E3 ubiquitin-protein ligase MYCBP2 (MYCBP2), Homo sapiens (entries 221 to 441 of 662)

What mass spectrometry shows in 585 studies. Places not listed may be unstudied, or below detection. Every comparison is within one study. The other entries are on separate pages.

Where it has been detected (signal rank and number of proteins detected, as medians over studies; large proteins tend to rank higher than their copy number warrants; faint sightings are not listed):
- brain endothelial cells [no. 3200 of 8500 (1 study)]
- pericytes (Homo sapiens with Human immunodeficiency virus 1 with Severe acute respiratory syndrome coronavirus 2) [no. 2800 of 6500 (1 study)]
- MKL-1 cells (Homo sapiens with Merkel cell polyomavirus) [no. 2200 of 3900 (1 study)]
- PANC-1 cells [no. 2900 of 7200 (4 studies, 2600 to 5000)]
- aortic endothelial cells [no. 3200 of 8600 (1 study)]
- pericytes (Homo sapiens with Severe acute respiratory syndrome coronavirus 2) [no. 2800 of 6500 (1 study)]
- lung microvascular endothelial cells [no. 2400 of 4600 (1 study)]
- ovarian tumor [no. 3000 of 7300 (3 studies, 2500 to 3800)]
- skeletal muscle myotubes [no. 2000 of 3300 (1 study)]
- CD3+ T cells [no. 2000 of 3100 (1 study)]
- Ishikawa cells [no. 2900 of 6800 (1 study)]
- lymphoma cell lines [no. 3400 of 9100 (1 study)]
- dermal microvascular endothelial cells [no. 2900 of 6700 (2 studies, 1600 to 4200)]
- SW1463 cells [no. 3300 of 8600 (1 study)]
- iPSC-derived neurons [no. 3200 of 8100 (3 studies, 3000 to 3800)]
- COR-L24 cells [no. 3300 of 8500 (1 study)]
- prostate cancer cells [no. 3200 of 8400 (2 studies, 840 to 5700)]
- activated CD4+ T cells [no. 2100 of 3400 (1 study)]
- hepatic stellate cells [no. 2900 of 6400 (1 study)]
- aortic smooth muscle cells [no. 2600 of 5300 (1 study)]
- MIA PaCa-2 cells [no. 3000 of 7000 (3 studies, 2900 to 5500)]
- LNCaP cells [no. 2800 of 6100 (6 studies, 550 to 3300)]
- WM239A cells [no. 3000 of 7200 (1 study)]
- T-REx-293 cells [no. 3400 of 8900 (1 study)]
- SH-SY5Y cells [no. 3100 of 7500 (12 studies, middle half 1900 to 3500)]
- VCaP cells [no. 3000 of 7100 (1 study)]
- HCT116 cells [no. 3000 of 7000 (14 studies, middle half 2600 to 4200)]
- BT-474 cells [no. 3200 of 7700 (2 studies, 2300 to 4100)]
- HMy2.C1R cells [no. 3200 of 7700 (1 study)]
- colon [no. 2700 of 5600 (2 studies, 2100 to 3400)]
- Merkel cell carcinoma xenograft tumor (Homo sapiens with Mus musculus) [no. 3800 of 11000 (1 study)]
- cortical organoids [no. 2600 of 4900 (3 studies, 1300 to 2700)]
- liver sinusoidal endothelial cells [no. 3000 of 6800 (1 study)]
- T47D cells [no. 2900 of 6200 (2 studies, 1900 to 3900)]
- lentoid bodies [no. 3500 of 8700 (1 study)]
- SW480 and SW620 cells [no. 2200 of 3700 (1 study)]
- PC-3 cells [no. 3200 of 7500 (5 studies, 1500 to 4500)]
- differentiated neurons [no. 2100 of 3200 (1 study)]
- soleus muscle [no. 2800 of 5800 (1 study)]
- GP2d cells [no. 3100 of 6700 (1 study)]
- SK-BR-3 cells [no. 2800 of 5700 (2 studies, 1700 to 3900)]
- iPSC-derived macrophages [no. 3200 of 7200 (2 studies, 2700 to 3700)]
- colon organoids [no. 2200 of 3300 (1 study)]
- left ventricle [no. 2300 of 3800 (1 study)]
- melanoma [no. 3300 of 7400 (2 studies, 2600 to 3900)]
- pancreatic islets [no. 2900 of 5800 (2 studies, 2200 to 3600)]
- KM12 cells [no. 2800 of 5500 (2 studies, 1800 to 3900)]
- A549-ACE2 cells (Homo sapiens with Severe acute respiratory syndrome coronavirus 2) [no. 2900 of 5700 (2 studies, 2700 to 3100)]
- HFF-1 cells [no. 3300 of 7200 (2 studies, 3200 to 3400)]
- low-density neutrophils [no. 2200 of 3200 (1 study)]
- ovarian clear cell carcinoma cells [no. 3000 of 6100 (1 study)]
- A549-ACE2 cells [no. 2900 of 5700 (2 studies, 2800 to 3000)]
- retinal pigment epithelium [no. 3300 of 7100 (1 study)]
- RPMI-8226 cells [no. 3100 of 6200 (2 studies, 2400 to 3700)]
- skull bone marrow [no. 2600 of 4300 (1 study)]
- Huh7 cells (Homo sapiens with SARS coronavirus) [no. 3100 of 6500 (1 study)]
- adrenal gland [no. 3100 of 6300 (3 studies, 1500 to 4600)]
- DKFZ-BT40 cells [no. 3000 of 5600 (1 study)]
- cancer-associated fibroblasts [no. 3200 of 6700 (2 studies, 3100 to 3400)]
- NCI-H292 cells [no. 3100 of 6000 (1 study)]
- K562 cells [no. 3300 of 7000 (15 studies, middle half 2400 to 4000)]
- skin tumor [no. 3200 of 6500 (1 study)]
- oral squamous cell carcinoma [no. 2700 of 4600 (1 study)]
- GAMG cells [no. 3300 of 7000 (2 studies, 3200 to 3500)]
- pancreas [no. 3200 of 6200 (3 studies, 2500 to 4100)]
- A549 cells (Homo sapiens with Influenza A virus) [no. 3700 of 8600 (3 studies, 2500 to 4300)]
- patient-derived tumoroids [no. 3300 of 6600 (1 study)]
- dermal fibroblasts [no. 3000 of 5700 (5 studies, 1000 to 4700)]
- monocytes [no. 2500 of 3900 (1 study)]
- kidney tubulointerstitium [no. 3400 of 6800 (1 study)]
- U251 cells [no. 3300 of 6600 (2 studies, 1900 to 4700)]
- OPM-2 cells [no. 3700 of 8100 (1 study)]
- DKFZ-BT66 cells [no. 3100 of 5700 (1 study)]
- skin-derived mast cells [no. 2600 of 4100 (1 study)]
- Flp-In T-REx 293 cells [no. 3700 of 8300 (1 study)]
- thoracic aorta [no. 3400 of 6800 (1 study)]
- Flp-In 293 cells [no. 3600 of 7700 (1 study)]
- HEK293 cells [no. 3500 of 7200 (20 studies, middle half 2700 to 3900)]
- SK-N-BE(2) cells (Homo sapiens with Human alphaherpesvirus 3) [no. 3100 of 5600 (1 study)]
- cerebral organoids [no. 3600 of 7500 (3 studies, 2800 to 4600)]
- SKOV3-IP1 cells [no. 3300 of 6300 (1 study)]
- AMO-1 cells [no. 3000 of 5300 (1 study)]
- A431 cells [no. 3700 of 8000 (2 studies, 2000 to 5400)]
- vertebra bone marrow [no. 3000 of 5400 (1 study)]
- GSC456 glioblastoma stem cells [no. 3500 of 7000 (1 study)]
- BT-549 cells [no. 3500 of 7200 (2 studies, 2800 to 4300)]
- kidney [no. 3300 of 6400 (1 study)]
- MD55A3 cells [no. 3600 of 7700 (1 study)]
- coronary artery smooth muscle cells [no. 2600 of 4000 (1 study)]
- N/TERT keratinocytes [no. 2900 of 4700 (1 study)]
- pheochromocytoma cells [no. 2500 of 3600 (1 study)]
- breast [no. 3200 of 5900 (1 study)]
- CD4+ T cells [no. 3700 of 7700 (2 studies, 3000 to 4400)]
- hippocampal graft (Homo sapiens with Mus musculus) [no. 3700 of 7600 (1 study)]
- A549 cells (Homo sapiens with Influenza B virus) [no. 3100 of 5300 (1 study)]
- HUVEC [no. 3900 of 8500 (3 studies, 3000 to 4500)]
- MCF7 cells [no. 3800 of 7800 (8 studies, middle half 3500 to 4300)]
- dentate gyrus [no. 3000 of 4900 (1 study)]
- hTERT RPE-1 cells [no. 3800 of 7800 (2 studies, 1900 to 5700)]
- A375 cells [no. 3500 of 6800 (3 studies, 2500 to 3700)]
- acute myeloid leukemia cells [no. 2800 of 4300 (1 study)]
- LP-1 cells [no. 3900 of 8100 (1 study)]
- CD8+ CAR-T cells [no. 3400 of 6400 (1 study)]
- iPSC-derived cardioids [no. 2900 of 4600 (1 study)]
- BE(2)-C cells [no. 3700 of 7400 (1 study)]
- MCF10A cells [no. 3700 of 7200 (5 studies, 1800 to 4500)]
- pelvis [no. 3200 of 5400 (1 study)]
- LS180 cells [no. 4500 of 11000 (1 study)]
- Hs 578T cells [no. 3300 of 5600 (2 studies, 2700 to 3800)]
- liver metastasis [no. 3700 of 7000 (1 study)]
- nasal mucosa [no. 2800 of 4000 (1 study)]
- 22Rv1 cells [no. 3500 of 6200 (2 studies, 3400 to 3600)]
- U-87 MG cells [no. 3800 of 7400 (3 studies, 1500 to 4200)]
- induced pluripotent stem cells [no. 3900 of 7800 (9 studies, middle half 3300 to 5200)]
- iPSC-derived astrocytes (Homo sapiens with JC polyomavirus) [no. 3900 of 7600 (1 study)]
- H441 cells [no. 3900 of 7600 (1 study)]
- vertebra [no. 3400 of 5700 (1 study)]
- brain [no. 3200 of 5100 (1 study)]
- MCF7 and T47D cells [no. 3900 of 7400 (1 study)]
- LM3 cells [no. 3300 of 5300 (1 study)]
- LS1034 cells [no. 4100 of 7900 (1 study)]
- temporal cortex [no. 3400 of 5300 (1 study)]
- BJ-5ta cells [no. 3700 of 6400 (1 study)]
- astrocytes [no. 3400 of 5600 (1 study)]
- iPSC-derived cardiomyocytes [no. 4800 of 11000 (1 study)]
- pancreatic cancer cells [no. 3900 of 7000 (2 studies, 3400 to 4300)]
- AsPC-1 cells [no. 3800 of 6700 (1 study)]
- SCaBER cells [no. 3400 of 5400 (1 study)]
- NCI-H660 cells [no. 4600 of 9500 (1 study)]
- SK-MEL-239 cells [no. 3200 of 4700 (1 study)]
- astrocytes (Homo sapiens with Severe acute respiratory syndrome coronavirus 2) [no. 3500 of 5600 (1 study)]
- SK-N-BE(2) cells [no. 3800 of 6600 (2 studies, 2800 to 4800)]
- A549 cells [no. 4100 of 7400 (13 studies, middle half 3200 to 4600)]
- HFF-1 cells (Homo sapiens with Human betaherpesvirus 5) [no. 3400 of 5100 (1 study)]
- A549-hACE2 cells [no. 3900 of 6700 (1 study)]
- T cells [no. 3400 of 5100 (3 studies, 2400 to 3600)]
- leukemic stem/progenitor cells [no. 4200 of 7800 (1 study)]
- A549-hACE2 cells (Homo sapiens with Severe acute respiratory syndrome coronavirus 2) [no. 3900 of 6700 (1 study)]
- mobilized peripheral blood CD34+ cells [no. 4400 of 8300 (1 study)]
- astrocytes (Homo sapiens with Human immunodeficiency virus 1 with Severe acute respiratory syndrome coronavirus 2) [no. 3600 of 5600 (1 study)]
- SU.86.86 cells [no. 4300 of 7900 (1 study)]
- cerebral cortex [no. 3600 of 5600 (3 studies, 1900 to 4400)]
- MFM223 and MDA-MB-231 cells [no. 4100 of 6900 (1 study)]
- placenta barrier model [no. 4100 of 7000 (1 study)]
- iPSC-derived astrocytes [no. 4100 of 6900 (2 studies, 3700 to 4500)]
- HepG2 cells [no. 4300 of 7800 (9 studies, middle half 3600 to 4500)]
- DAOY cells [no. 4100 of 7000 (1 study)]
- gingival fibroblasts (Homo sapiens with Human alphaherpesvirus 1) [no. 3600 of 5200 (1 study)]
- skin organoid epidermis [no. 4200 of 7100 (1 study)]
- U2OS cells [no. 4300 of 7600 (7 studies, 3400 to 5300)]
- A549 cells (Homo sapiens with Human adenovirus C serotype 5) [no. 3700 of 5600 (1 study)]
- colon cancer cells [no. 3900 of 6100 (1 study)]
- germinal vesicle oocytes [no. 3900 of 6000 (1 study)]
- cholangiocytes [no. 4300 of 7500 (1 study)]
- cultured adipocytes [no. 3900 of 6000 (1 study)]
- HMC3 cells [no. 4600 of 8200 (1 study)]
- liver spheroids [no. 3900 of 5900 (1 study)]
- metastatic pancreatic ductal adenocarcinoma tumor [no. 4300 of 7000 (1 study)]
- endothelial colony forming cells [no. 4700 of 8300 (1 study)]
- RCC4 cells [no. 4100 of 6300 (1 study)]
- DLD-1 cells [no. 5000 of 9300 (2 studies, 4200 to 5800)]
- HCCLM3 cells [no. 4000 of 5800 (1 study)]
- colorectal tumor [no. 5300 of 10000 (1 study)]
- iPSC-derived endothelial cells [no. 4300 of 6700 (1 study)]
- SNU-423 cells [no. 4300 of 6600 (1 study)]
- Ewing sarcoma cells [no. 4600 of 7300 (1 study)]
- H460 cells [no. 4500 of 6500 (1 study)]
- Hep3B2.1-7 cells [no. 4500 of 6600 (1 study)]
- KYSE-270 cells [no. 5100 of 8300 (1 study)]
- A2780 cells [no. 4800 of 7300 (1 study)]
- gastric cancer cell lines [no. 4900 of 7500 (1 study)]
- HEK293 Flp-In cells [no. 5200 of 8400 (1 study)]

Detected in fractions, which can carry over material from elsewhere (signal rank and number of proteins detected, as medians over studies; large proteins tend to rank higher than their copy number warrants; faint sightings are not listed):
- fibroblasts, organelles (Homo sapiens with Murine respirovirus) [no. 280 of 6700 (1 study)]
- fibroblasts, organelles [no. 280 of 6700 (1 study)]
- angular gyrus, sarkosyl-insoluble fraction [no. 360 of 7500 (1 study)]
- HEK293T cells, FUS droplets [no. 300 of 2400 (1 study)]
- HEK293T cells, microsomes [no. 620 of 6400 (1 study)]
- HEK293T cells, extracellular vesicles [no. 570 of 4200 (1 study)]
- cerebral organoids, extracellular vesicles [no. 330 of 1300 (1 study)]
- fibroblasts, cytosol [no. 720 of 6100 (1 study)]
- fibroblasts, cytosol (Homo sapiens with Murine respirovirus) [no. 720 of 5900 (1 study)]
- HEK293T cells, REEP5-positive ER membrane vesicles [no. 630 of 3700 (1 study)]
- HEK293 cells, polysome fractions 9-10 [no. 580 of 2900 (1 study)]
- HEK293 cells, polysome fractions 11-20 [no. 540 of 2300 (1 study)]
- ARH-77 cells, cell surface [no. 610 of 2500 (1 study)]
- iPSC-derived motor neurons, synaptosomes [no. 790 of 3300 (1 study)]
- AMO-1 cells, cell surface [no. 790 of 3300 (1 study)]
- metastatic melanoma tissue, extracellular vesicles [no. 1200 of 6000 (1 study)]
- fibroblasts, nucleus (Homo sapiens with Murine respirovirus) [no. 1200 of 6600 (1 study)]
- fibroblasts, nucleus [no. 1200 of 6600 (1 study)]
- PC-3 cells, extracellular vesicles [no. 910 of 3600 (1 study)]
- Huh7 cells, cytoplasm [no. 1400 of 5700 (1 study)]
- brain white matter, myelin [no. 1300 of 4600 (1 study)]
- Huh7 cells, nucleus [no. 1200 of 4200 (1 study)]
- cerebral cortex, synaptoneurosomes [no. 1400 of 5400 (1 study)]

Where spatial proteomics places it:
- Golgi apparatus, including endosome and lysosome (UniProt gives nucleus and cell projection) [HCC827 cells, NCI-H322 cells, U251 cells]
- nucleus [U2OS cells, NCI-H2009 cells]

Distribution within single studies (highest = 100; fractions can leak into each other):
- haematopoietic and lymphoid cancer cell lines 100, biliary tract cancer cell lines 73, stomach cancer cell lines 67, upper aerodigestive tract cancer cell lines 64, down to endometrium cancer cell lines 36
- SK-BR-3 cells 100, HCC1937 cells 82, HCC70 cells 71, HCC1569 cells 67, down to LCC2 cells 44
- Kupffer cells 100, hepatic stellate cells 23, liver sinusoidal endothelial cells 22, hepatocytes 6
- TOM-1 cells cell surface 100, REH cells cell surface 82, EBV B lymphoblastoid cells cell surface 71, KOPN-8 cells cell surface 57, down to SUP-B15 cells cell surface 33
- Mono-Mac-6 cells 100, MM6 cells 99, PL-21 cells 95, OCI-AML3 cells 95, down to Kasumi-1 cells 27
- NALL-1 cells 100, COG-LL-394h cells 96, MHH-CALL-3 cells 85, COG-LL-355h cells 82, down to RPMI-8402 cells 36
- TT cells 100, COR-L24 cells 29, SU.86.86 cells 14, KYSE-270 cells 10
- SK-BR-3 cells membranes 100, PNT2 cells membranes 39
- HEK293T cells 100, HCT116 cells 49, RPE1 cells 46, U2OS cells 35
- Jurkat cells 100, LPS141 cells 69, BLM cells 65, K562 cells 61, down to MCF7 cells 39
- SW1990 cells 100, PANC-1 cells 48, MIA PaCa-2 cells 35, AsPC-1 cells 24, down to Panc 10.05 cells 9
- MOLM-16 cells 100, NOMO-1 cells 83, K562 cells 28
- fractions of HEK293T cells: microsomes 100, REEP5-positive ER membrane vesicles 81, whole 44
- fractions of HEK293T cells: microsomes 100, SEC61b-positive ER membrane vesicles 49, whole 32
- fractions of MDA-MB-231 cells: small extracellular vesicles 100, blebbisomes 45, motile vesicles 25, large extracellular vesicles 22

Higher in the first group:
- Alzheimer's disease vs age-matched controls, in angular gyrus of human brain, sarkosyl-insoluble fraction: 2.8-fold (n=44)
- day 43 vs day 0 of differentiation, in human cerebral organoids derived from stem cells: 1.4-fold (n=4)
- day 70 vs day 0 of differentiation, in human cerebral organoids derived from stem cells: 1.7-fold (n=4)
- day 120 vs day 0 of differentiation, in human cerebral organoids derived from stem cells: 1.6-fold (n=4)
- doxycycline-induced EWSR1-ERG knockdown vs untreated, in human CHLA-25 Ewing sarcoma cells with doxycycline-inducible EWSR1-ERG shRNA: 1.7-fold (n=3)
- cortical organoids (IDMA medium) vs undifferentiated iPSCs, in 10-week cortical organoids differentiated from human induced pluripotent stem cells vs human induced pluripotent stem cells (UCLiOO017-A-1 line): 6.2-fold (n=3)
- cortical organoids (BrainPhys medium) vs undifferentiated iPSCs, in 10-week cortical organoids differentiated from human induced pluripotent stem cells vs human induced pluripotent stem cells (UCLiOO017-A-1 line): 4.2-fold (n=3)
- 14 days of differentiation (PBS) vs undifferentiated, in human neural stem cells differentiated in culture for 14 days vs human neural stem cells in culture: 2.3-fold (n=3)
- 30 days of differentiation vs undifferentiated stem cells, in human neocortex-derived neuroepithelial stem cell cultures: 1.7-fold (n=3)